# Pseudomonas aeruginosa Biotin_lipoyl_2 domain-containing protein (PA3892)

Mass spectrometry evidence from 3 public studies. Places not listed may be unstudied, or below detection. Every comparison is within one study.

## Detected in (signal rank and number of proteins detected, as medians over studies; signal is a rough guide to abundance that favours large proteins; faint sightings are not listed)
cultured cells (Pseudomonas aeruginosa with Pseudomonas phage phiKZ)	rank 1700 of 3000 (2 studies, 1500 to 1900)
cultured cells	rank 1900 of 3300 (1 study)

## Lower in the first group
hydrogen peroxide (2 h) vs untreated 2 h control, in Pseudomonas aeruginosa clinical isolate LESB58 grown in cation-adjusted Mueller-Hinton broth: 3.5x (n=4)